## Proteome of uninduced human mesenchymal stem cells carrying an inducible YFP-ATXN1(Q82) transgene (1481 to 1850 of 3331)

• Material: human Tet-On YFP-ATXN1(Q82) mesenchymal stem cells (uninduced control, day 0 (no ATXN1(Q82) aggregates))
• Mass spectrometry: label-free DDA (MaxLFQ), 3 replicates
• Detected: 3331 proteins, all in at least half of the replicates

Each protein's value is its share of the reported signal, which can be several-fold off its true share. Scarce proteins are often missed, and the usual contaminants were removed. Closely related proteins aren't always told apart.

| gene name | name | abundance (ppm) |
| --- | --- | --- |
| ENG | Endoglin | 44 |
| PPIC | Peptidyl-prolyl cis-trans isomerase C | 44 |
| NUDT2 | Bis(5'-nucleosyl)-tetraphosphatase [asymmetrical] | 44 |
| OSBPL8 | Oxysterol-binding protein-related protein 8 | 44 |
| ABCD3 | ATP-binding cassette sub-family D member 3 | 44 |
| RDH11 | Retinol dehydrogenase 11 | 44 |
| RTCA | RNA 3'-terminal phosphate cyclase | 44 |
| LAMTOR5 | Ragulator complex protein LAMTOR5 | 44 |
| MAT2B | Methionine adenosyltransferase 2 subunit beta | 44 |
| ARPC5L | Actin-related protein 2/3 complex subunit 5-like protein | 44 |
| UBE2Z | Ubiquitin-conjugating enzyme E2 Z | 44 |
| ATP2C1 | Calcium-transporting ATPase type 2C member 1 | 44 |
| DPM1 | Dolichol-phosphate mannosyltransferase subunit 1 | 44 |
| IGF2BP3 | Insulin-like growth factor 2 mRNA-binding protein 3 | 43 |
| STOML2 | Stomatin-like protein 2, mitochondrial | 43 |
| SEC24A | Protein transport protein Sec24A | 43 |
| GNAS | Guanine nucleotide-binding protein G(s) subunit alpha isoforms XLas | 43 |
| PIP4K2C | Phosphatidylinositol 5-phosphate 4-kinase type-2 gamma | 43 |
| POGLUT3 | Protein O-glucosyltransferase 3 | 43 |
| CDK5RAP3 | CDK5 regulatory subunit-associated protein 3 | 43 |
| RFTN1 | Raftlin | 43 |
| ADAR | Double-stranded RNA-specific adenosine deaminase | 43 |
| FARP1 | FERM, ARHGEF and pleckstrin domain-containing protein 1 | 43 |
| BPNT1 | 3'(2'),5'-bisphosphate nucleotidase 1 | 43 |
| SLC12A4 | Solute carrier family 12 member 4 | 42 |
| MCAM | Cell surface glycoprotein MUC18 | 42 |
| SLCO4C1 | Solute carrier organic anion transporter family member 4C1 | 42 |
| USP7 | Ubiquitin carboxyl-terminal hydrolase 7 | 42 |
| DKC1 | H/ACA ribonucleoprotein complex subunit DKC1 | 42 |
| RBM8A | RNA-binding protein 8A | 42 |
| NIPSNAP1 | Protein NipSnap homolog 1 | 42 |
| HDAC2 | Histone deacetylase 2 | 42 |
| WFS1 | Wolframin | 42 |
| CHMP4B | Charged multivesicular body protein 4b | 42 |
| TRMT10C | tRNA methyltransferase 10 homolog C | 42 |
| U2AF1/U2AF1L4 | Splicing factor U2AF 35 kDa subunit | 42 |
| GSTT2B/GSTT2 | Glutathione S-transferase theta-2B | 42 |
| LMF2 | Lipase maturation factor 2 | 42 |
| ATP6V0A1 | V-type proton ATPase 116 kDa subunit a 1 | 42 |
| SNRPG/SNRPGP15 | Small nuclear ribonucleoprotein G | 42 |
| APP | Amyloid-beta precursor protein | 42 |
| ABHD10 | Palmitoyl-protein thioesterase ABHD10, mitochondrial | 42 |
| NT5C2 | Cytosolic purine 5'-nucleotidase | 42 |
| SPCS1 | Signal peptidase complex subunit 1 | 41 |
| PMPCB | Mitochondrial-processing peptidase subunit beta | 41 |
| IER3IP1 | Immediate early response 3-interacting protein 1 | 41 |
| OPA1 | Dynamin-like GTPase OPA1, mitochondrial | 41 |
| ANP32E | Acidic leucine-rich nuclear phosphoprotein 32 family member E | 41 |
| SPRYD4 | SPRY domain-containing protein 4 | 41 |
| PI4K2A | Phosphatidylinositol 4-kinase type 2-alpha | 41 |
| TJP1 | Tight junction protein 1 | 41 |
| CCAR2 | Cell cycle and apoptosis regulator protein 2 | 41 |
| ARFIP1 | Arfaptin-1 | 41 |
| ABI1 | Abl interactor 1 | 41 |
| CD276 | CD276 antigen | 41 |
| GPX4 | Phospholipid hydroperoxide glutathione peroxidase GPX4 | 41 |
| PDLIM3 | PDZ and LIM domain protein 3 | 41 |
| MAGED2 | Melanoma-associated antigen D2 | 41 |
| TSG101 | Tumor susceptibility gene 101 protein | 41 |
| LYPLA1 | Acyl-protein thioesterase 1 | 40 |
| PPP5C | Serine/threonine-protein phosphatase 5 | 40 |
| WASHC5 | WASH complex subunit 5 | 40 |
| LDLR | Low-density lipoprotein receptor | 40 |
| SLC25A4 | ADP/ATP translocase 1 | 40 |
| SLIRP | SRA stem-loop-interacting RNA-binding protein, mitochondrial | 40 |
| PNPO | Pyridoxine-5'-phosphate oxidase | 40 |
| LACTB | Serine beta-lactamase-like protein LACTB, mitochondrial | 40 |
| M6PR | Cation-dependent mannose-6-phosphate receptor | 40 |
| UTRN | Utrophin | 40 |
| TM9SF4 | Transmembrane 9 superfamily member 4 | 40 |
| THOP1 | Thimet oligopeptidase | 40 |
| SRRM2 | Serine/arginine repetitive matrix protein 2 | 40 |
| PPP1R14B | Protein phosphatase 1 regulatory subunit 14B | 39 |
| ACOT2 | Acyl-coenzyme A thioesterase 2, mitochondrial | 39 |
| DLGAP4 | Disks large-associated protein 4 | 39 |
| SKIC3 | Superkiller complex protein 3 | 39 |
| ATP5PF | ATP synthase peripheral stalk subunit F6, mitochondrial | 39 |
| CPOX | Oxygen-dependent coproporphyrinogen-III oxidase, mitochondrial | 39 |
| API5 | Apoptosis inhibitor 5 | 39 |
| SRSF7 | Serine/arginine-rich splicing factor 7 | 39 |
| ATP5MK | ATP synthase F(0) complex subunit k, mitochondrial | 39 |
| RALA | Ras-related protein Ral-A | 39 |
| LEMD2 | LEM domain-containing protein 2 | 39 |
| MAP1S | Microtubule-associated protein 1S | 38 |
| STAU1 | Double-stranded RNA-binding protein Staufen homolog 1 | 38 |
| CNP | 2',3'-cyclic-nucleotide 3'-phosphodiesterase | 38 |
| RAC2 | Ras-related C3 botulinum toxin substrate 2 | 38 |
| LGMN | Legumain | 38 |
| FLOT2 | Flotillin-2 | 38 |
| SDCBP | Syntenin-1 | 38 |
| SNRPA1 | U2 small nuclear ribonucleoprotein A' | 38 |
| TMEM33 | Transmembrane protein 33 | 38 |
| DOCK7 | Dedicator of cytokinesis protein 7 | 38 |
| ATP6V1D | V-type proton ATPase subunit D | 38 |
| RAB8A | Ras-related protein Rab-8A | 38 |
| CBR3 | Carbonyl reductase [NADPH] 3 | 38 |
| TOLLIP | Toll-interacting protein | 38 |
| NECAP2 | Adaptin ear-binding coat-associated protein 2 | 38 |
| EML4 | Echinoderm microtubule-associated protein-like 4 | 37 |
| DAP3 | Small ribosomal subunit protein mS29 | 37 |
| SELENOM | Selenoprotein M | 37 |
| TIMM44 | Mitochondrial import inner membrane translocase subunit TIM44 | 37 |
| F3 | Tissue factor | 37 |
| CRKL | Crk-like protein | 37 |
| CBS | Cystathionine beta-synthase | 37 |
| ARPC1A | Actin-related protein 2/3 complex subunit 1A | 37 |
| RAB11FIP5 | Rab11 family-interacting protein 5 | 37 |
| SEC16A | Protein transport protein Sec16A | 37 |
| DDX24 | ATP-dependent RNA helicase DDX24 | 37 |
| SYNE1 | Nesprin-1 | 37 |
| CUL1 | Cullin-1 | 37 |
| PSMD9 | 26S proteasome non-ATPase regulatory subunit 9 | 36 |
| EPS8L2 | Epidermal growth factor receptor kinase substrate 8-like protein 2 | 36 |
| STK24 | Serine/threonine-protein kinase 24 | 36 |
| CUL3 | Cullin-3 | 36 |
| SAE1 | SUMO-activating enzyme subunit 1 | 36 |
| SMTN | Smoothelin | 36 |
| POR | NADPH--cytochrome P450 reductase | 36 |
| STXBP1 | Syntaxin-binding protein 1 | 36 |
| DST | Dystonin | 36 |
| HBS1L | HBS1-like protein | 36 |
| TRIO | Triple functional domain protein | 36 |
| MAPK3 | Mitogen-activated protein kinase 3 | 36 |
| LIMS4/LIMS3 | LIM and senescent cell antigen-like-containing domain protein 4 | 36 |
| SNRPE | Small nuclear ribonucleoprotein E | 36 |
| SORD | Sorbitol dehydrogenase | 36 |
| RANBP2 | E3 SUMO-protein ligase RanBP2 | 36 |
| VPS4B | Vacuolar protein sorting-associated protein 4B | 36 |
| AFAP1 | Actin filament-associated protein 1 | 36 |
| DPP7 | Dipeptidyl peptidase 2 | 36 |
| GMFB | Glia maturation factor beta | 36 |
| TRA2B | Transformer-2 protein homolog beta | 35 |
| TNS3 | Tensin-3 | 35 |
| PAIP1 | Polyadenylate-binding protein-interacting protein 1 | 35 |
| EIF4G3 | Eukaryotic translation initiation factor 4 gamma 3 | 35 |
| PNPLA6 | Patatin-like phospholipase domain-containing protein 6 | 35 |
| UNC45A | Protein unc-45 homolog A | 35 |
| SDF2 | Stromal cell-derived factor 2 | 35 |
| ACTL6A | Actin-like protein 6A | 35 |
| EXOC4 | Exocyst complex component 4 | 35 |
| EDF1 | Endothelial differentiation-related factor 1 | 35 |
| PSPC1 | Paraspeckle component 1 | 35 |
| UBE4A | Ubiquitin conjugation factor E4 A | 35 |
| HEATR1 | HEAT repeat-containing protein 1 | 35 |
| UACA | Uveal autoantigen with coiled-coil domains and ankyrin repeats | 35 |
| SEPTIN8 | Septin-8 | 35 |
| PLP2 | Proteolipid protein 2 | 34 |
| HDGFL2 | Hepatoma-derived growth factor-related protein 2 | 34 |
| GJA1 | Gap junction alpha-1 protein | 34 |
| AKT1 | RAC-alpha serine/threonine-protein kinase | 34 |
| ITPA | Inosine triphosphate pyrophosphatase | 34 |
| MOB1A/MOB1B | MOB kinase activator 1A | 34 |
| GAA | Lysosomal alpha-glucosidase | 34 |
| PLCB3 | 1-phosphatidylinositol 4,5-bisphosphate phosphodiesterase beta-3 | 34 |
| CZIB | CXXC motif containing zinc binding protein | 34 |
| ARHGEF2 | Rho guanine nucleotide exchange factor 2 | 34 |
| NAGLU | Alpha-N-acetylglucosaminidase | 34 |
| SULF1 | Extracellular sulfatase Sulf-1 | 34 |
| SKIC2 | Superkiller complex protein 2 | 34 |
| GYG1 | Glycogenin-1 | 34 |
| NAXE | NAD(P)H-hydrate epimerase | 34 |
| PRKG1 | cGMP-dependent protein kinase 1 | 34 |
| COL18A1 | Collagen alpha-1(XVIII) chain | 34 |
| ITGA4 | Integrin alpha-4 | 34 |
| ALDH6A1 | Methylmalonate-semialdehyde/malonate-semialdehyde dehydrogenase [acylating], mitochondrial | 34 |
| HAGH | Hydroxyacylglutathione hydrolase, mitochondrial | 34 |
| ACTR10 | Actin-related protein 10 | 33 |
| GM2A | Ganglioside GM2 activator | 33 |
| CARHSP1 | Calcium-regulated heat-stable protein 1 | 33 |
| ANKHD1/ANKRD17 | Ankyrin repeat and KH domain-containing protein 1 | 33 |
| SPECC1L | Cytospin-A | 33 |
| DAZAP1 | DAZ-associated protein 1 | 33 |
| ADD1 | Alpha-adducin | 33 |
| VTA1 | Vacuolar protein sorting-associated protein VTA1 homolog | 33 |
| TMED4 | Transmembrane emp24 domain-containing protein 4 | 33 |
| TIAL1 | Nucleolysin TIAR | 33 |
| IPO9 | Importin-9 | 33 |
| MYG1 | MYG1 exonuclease | 33 |
| PFDN4 | Prefoldin subunit 4 | 33 |
| MAP2K3 | Dual specificity mitogen-activated protein kinase kinase 3 | 33 |
| CNPY4 | Protein canopy homolog 4 | 33 |
| IPO4 | Importin-4 | 33 |
| IL1B | Interleukin-1 beta | 33 |
| TP53BP1 | TP53-binding protein 1 | 33 |
| PELP1 | Proline-, glutamic acid- and leucine-rich protein 1 | 33 |
| SAR1B | Small COPII coat GTPase SAR1B | 33 |
| COPG2 | Coatomer subunit gamma-2 | 32 |
| OPTN | Optineurin | 32 |
| TRIP10 | Cdc42-interacting protein 4 | 32 |
| PPT1 | Palmitoyl-protein thioesterase 1 | 32 |
| RPS6KA3 | Ribosomal protein S6 kinase alpha-3 | 32 |
| PML | Protein PML | 32 |
| ITGB3 | Integrin beta-3 | 32 |
| HOOK3 | Protein Hook homolog 3 | 32 |
| ACAD9 | Complex I assembly factor ACAD9, mitochondrial | 32 |
| CCDC6 | Coiled-coil domain-containing protein 6 | 32 |
| EPB41L2 | Band 4.1-like protein 2 | 32 |
| CLIP2 | CAP-Gly domain-containing linker protein 2 | 32 |
| CD9 | CD9 antigen | 32 |
| CARM1 | Histone-arginine methyltransferase CARM1 | 32 |
| SNRPF | Small nuclear ribonucleoprotein F | 32 |
| HMOX2 | Heme oxygenase 2 | 32 |
| PBDC1 | Protein PBDC1 | 32 |
| NAA10 | N-alpha-acetyltransferase 10 | 32 |
| SMC1A | Structural maintenance of chromosomes protein 1A | 32 |
| SLC39A7 | Zinc transporter SLC39A7 | 32 |
| GMPR2 | GMP reductase 2 | 32 |
| RAB35 | Ras-related protein Rab-35 | 32 |
| TTC1 | Tetratricopeptide repeat protein 1 | 31 |
| NDUFAF3 | NADH dehydrogenase [ubiquinone] 1 alpha subcomplex assembly factor 3 | 31 |
| SPATS2L | SPATS2-like protein | 31 |
| GNPNAT1 | Glucosamine 6-phosphate N-acetyltransferase | 31 |
| MGAT1 | Alpha-1,3-mannosyl-glycoprotein 2-beta-N-acetylglucosaminyltransferase | 31 |
| GNAI3 | Guanine nucleotide-binding protein G(i) subunit alpha-3 | 31 |
| SUPT16H | FACT complex subunit SPT16 | 31 |
| RMDN1 | Regulator of microtubule dynamics protein 1 | 31 |
| AIP | AH receptor-interacting protein | 31 |
| WASF2 | Actin-binding protein WASF2 | 31 |
| NECTIN2 | Nectin-2 | 31 |
| MINPP1 | Multiple inositol polyphosphate phosphatase 1 | 31 |
| WDFY1 | WD repeat and FYVE domain-containing protein 1 | 31 |
| SF3A3 | Splicing factor 3A subunit 3 | 31 |
| CDCP1 | CUB domain-containing protein 1 | 31 |
| IDI1 | Isopentenyl-diphosphate Delta-isomerase 1 | 31 |
| PSMF1 | Proteasome inhibitor PI31 subunit | 31 |
| COX6A1 | Cytochrome c oxidase subunit 6A1, mitochondrial | 31 |
| SNRPA | U1 small nuclear ribonucleoprotein A | 31 |
| ALDH1A1 | Aldehyde dehydrogenase 1A1 | 31 |
| ATP6V1G1 | V-type proton ATPase subunit G 1 | 31 |
| ATXN1 | Ataxin-1 | 31 |
| PMM2 | Phosphomannomutase 2 | 30 |
| IST1 | IST1 homolog | 30 |
| YTHDF3 | YTH domain-containing family protein 3 | 30 |
| ISOC2 | Isochorismatase domain-containing protein 2 | 30 |
| DUSP3 | Dual specificity protein phosphatase 3 | 30 |
| CYB5A | Cytochrome b5 | 30 |
| PFAS | Phosphoribosylformylglycinamidine synthase | 30 |
| NDUFB9 | NADH dehydrogenase [ubiquinone] 1 beta subcomplex subunit 9 | 30 |
| CPQ | Carboxypeptidase Q | 30 |
| SRP19 | Signal recognition particle 19 kDa protein | 30 |
| TPBG | Trophoblast glycoprotein | 30 |
| SEC61G | Protein transport protein Sec61 subunit gamma | 30 |
| MICAL1 | [F-actin]-monooxygenase MICAL1 | 30 |
| NENF | Neudesin | 30 |
| EMC2 | ER membrane protein complex subunit 2 | 30 |
| SIL1 | Nucleotide exchange factor SIL1 | 30 |
| ADD3 | Gamma-adducin | 30 |
| MRPL37 | Large ribosomal subunit protein mL37 | 30 |
| PSMD10 | 26S proteasome non-ATPase regulatory subunit 10 | 30 |
| WDR44 | WD repeat-containing protein 44 | 30 |
| ANKFY1 | Rabankyrin-5 | 30 |
| STRN3 | Striatin-3 | 30 |
| ENOPH1 | Enolase-phosphatase E1 | 30 |
| TOMM22 | Mitochondrial import receptor subunit TOM22 homolog | 30 |
| TRMT112 | Multifunctional methyltransferase subunit TRM112-like protein | 30 |
| ACOX3 | Peroxisomal acyl-coenzyme A oxidase 3 | 30 |
| NAE1 | NEDD8-activating enzyme E1 regulatory subunit | 30 |
| MYO6 | Unconventional myosin-VI | 29 |
| PRKAG1 | 5'-AMP-activated protein kinase subunit gamma-1 | 29 |
| PIP4K2A | Phosphatidylinositol 5-phosphate 4-kinase type-2 alpha | 29 |
| NAA50 | N-alpha-acetyltransferase 50 | 29 |
| NDUFV2 | NADH dehydrogenase [ubiquinone] flavoprotein 2, mitochondrial | 29 |
| IVD | Isovaleryl-CoA dehydrogenase, mitochondrial | 29 |
| OGA | Protein O-GlcNAcase | 29 |
| SCYL1 | N-terminal kinase-like protein | 29 |
| NRAS | GTPase NRas | 29 |
| PSPH | Phosphoserine phosphatase | 29 |
| PTTG1IP | Pituitary tumor-transforming gene 1 protein-interacting protein | 29 |
| UBA3 | NEDD8-activating enzyme E1 catalytic subunit | 29 |
| TAF15 | TATA-binding protein-associated factor 2N | 29 |
| SAMM50 | Sorting and assembly machinery component 50 homolog | 29 |
| MPDU1 | Mannose-P-dolichol utilization defect 1 protein | 29 |
| CD2AP | CD2-associated protein | 29 |
| DRG2 | Developmentally-regulated GTP-binding protein 2 | 29 |
| HIBCH | 3-hydroxyisobutyryl-CoA hydrolase, mitochondrial | 29 |
| DERL1 | Derlin-1 | 29 |
| CD82 | CD82 antigen | 29 |
| BAG6 | Large proline-rich protein BAG6 | 29 |
| FKBP14 | Peptidyl-prolyl cis-trans isomerase FKBP14 | 29 |
| KCTD12 | BTB/POZ domain-containing protein KCTD12 | 28 |
| SPART | Spartin | 28 |
| RAB5B | Ras-related protein Rab-5B | 28 |
| MRPL4 | Large ribosomal subunit protein uL4m | 28 |
| EXOC7 | Exocyst complex component 7 | 28 |
| LAMTOR3 | Ragulator complex protein LAMTOR3 | 28 |
| ATG7 | Ubiquitin-like modifier-activating enzyme ATG7 | 28 |
| ECI1 | Enoyl-CoA delta isomerase 1, mitochondrial | 28 |
| EOGT | EGF domain-specific O-linked N-acetylglucosamine transferase | 28 |
| ASL | Argininosuccinate lyase | 28 |
| CLPTM1L | Lipid scramblase CLPTM1L | 28 |
| TIMM13 | Mitochondrial import inner membrane translocase subunit Tim13 | 28 |
| MTHFD2 | Bifunctional methylenetetrahydrofolate dehydrogenase/cyclohydrolase, mitochondrial | 28 |
| PTGES2 | Prostaglandin E synthase 2 | 28 |
| FAHD2A/FAHD2B | Oxaloacetate tautomerase FAHD2A, mitochondrial | 28 |
| ZNFX1 | NFX1-type zinc finger-containing protein 1 | 28 |
| ERLEC1 | Endoplasmic reticulum lectin 1 | 28 |
| BZW2 | eIF5-mimic protein 1 | 28 |
| SERPINB8 | Serpin B8 | 28 |
| SLC35B2 | Adenosine 3'-phospho 5'-phosphosulfate transporter 1 | 28 |
| ARF5 | ADP-ribosylation factor 5 | 28 |
| SLC35F6 | Solute carrier family 35 member F6 | 28 |
| JPT1 | Jupiter microtubule associated homolog 1 | 28 |
| EIF2B1 | Translation initiation factor eIF2B subunit alpha | 28 |
| DDX42 | ATP-dependent RNA helicase DDX42 | 28 |
| IDH3B | Isocitrate dehydrogenase [NAD] subunit beta, mitochondrial | 28 |
| GFM1 | Elongation factor G, mitochondrial | 28 |
| NIBAN1 | Protein Niban 1 | 28 |
| NT5DC1 | 5'-nucleotidase domain-containing protein 1 | 28 |
| MCU | Calcium uniporter protein, mitochondrial | 28 |
| STX5 | Syntaxin-5 | 27 |
| GPX7 | Glutathione peroxidase 7 | 27 |
| MAN1B1 | Endoplasmic reticulum mannosyl-oligosaccharide 1,2-alpha-mannosidase | 27 |
| TMEM87B | Transmembrane protein 87B | 27 |
| GSTM1 | Glutathione S-transferase Mu 1 | 27 |
| PDCL3 | Phosducin-like protein 3 | 27 |
| LSM2 | U6 snRNA-associated Sm-like protein LSm2 | 27 |
| SARNP | SAP domain-containing ribonucleoprotein | 27 |
| TOMM34 | Mitochondrial import receptor subunit TOM34 | 27 |
| NAGA | Alpha-N-acetylgalactosaminidase | 27 |
| SAFB | Scaffold attachment factor B1 | 27 |
| STUB1 | E3 ubiquitin-protein ligase CHIP | 27 |
| GALNT5 | Polypeptide N-acetylgalactosaminyltransferase 5 | 27 |
| POSTN | Periostin | 27 |
| UBXN1 | UBX domain-containing protein 1 | 27 |
| NHERF2 | Na(+)/H(+) exchange regulatory cofactor NHE-RF2 | 27 |
| STING1 | Stimulator of interferon genes protein | 27 |
| VPS18 | Vacuolar protein sorting-associated protein 18 homolog | 27 |
| MARCKSL1 | MARCKS-related protein | 27 |
| CHMP5 | Charged multivesicular body protein 5 | 27 |
| GNPDA2 | Glucosamine-6-phosphate deaminase 2 | 27 |
| ATP5ME | ATP synthase F(0) complex subunit e, mitochondrial | 27 |
| PDCD10 | Programmed cell death protein 10 | 27 |
| PABPN1 | Polyadenylate-binding protein 2 | 27 |
| USP15 | Ubiquitin carboxyl-terminal hydrolase 15 | 27 |
| PREPL | Prolyl endopeptidase-like | 27 |
| UBLCP1 | Ubiquitin-like domain-containing CTD phosphatase 1 | 27 |
| ANXA3 | Annexin A3 | 27 |
| TIMM9 | Mitochondrial import inner membrane translocase subunit Tim9 | 27 |
| RASA1 | Ras GTPase-activating protein 1 | 27 |
| CTTNBP2NL | CTTNBP2 N-terminal-like protein | 27 |
| ASS1 | Argininosuccinate synthase | 27 |
| DHCR7 | 7-dehydrocholesterol reductase | 27 |
| NCDN | Neurochondrin | 27 |
| TMEM106B | Transmembrane protein 106B | 27 |
| MEMO1 | Protein MEMO1 | 27 |
| ARMT1 | Damage-control phosphatase ARMT1 | 26 |
| ABCF3 | ATP-binding cassette sub-family F member 3 | 26 |
| UFC1 | Ubiquitin-fold modifier-conjugating enzyme 1 | 26 |
| ECE1 | Endothelin-converting enzyme 1 | 26 |
| TRAM2 | Translocating chain-associated membrane protein 2 | 26 |
| FUCA2 | Plasma alpha-L-fucosidase | 26 |
| BRIX1 | Ribosome biogenesis protein BRX1 homolog | 26 |
| CERS2 | Ceramide synthase 2 | 26 |
| SNRPC | U1 small nuclear ribonucleoprotein C | 26 |
| ROCK1 | Rho-associated protein kinase 1 | 26 |
| AASDHPPT | L-aminoadipate-semialdehyde dehydrogenase-phosphopantetheinyl transferase | 26 |
| PIK3C3 | Phosphatidylinositol 3-kinase catalytic subunit type 3 | 26 |
| ERLIN1 | Erlin-1 | 26 |
| KGD4 | Alpha-ketoglutarate dehydrogenase component 4 | 26 |
| PURB | Transcriptional regulator protein Pur-beta | 26 |
| MGST1 | Microsomal glutathione S-transferase 1 | 26 |
| HMOX1 | Heme oxygenase 1 | 26 |
| PPIL1 | Peptidyl-prolyl cis-trans isomerase-like 1 | 26 |
| PTPN23 | Tyrosine-protein phosphatase non-receptor type 23 | 26 |
| MRE11 | Double-strand break repair protein MRE11 | 26 |
| NEK9 | Serine/threonine-protein kinase Nek9 | 26 |
| UBXN4 | UBX domain-containing protein 4 | 26 |
| MOV10 | Helicase MOV-10 | 26 |
| FBXO2 | F-box only protein 2 | 26 |
| L3HYPDH | Trans-3-hydroxy-L-proline dehydratase | 26 |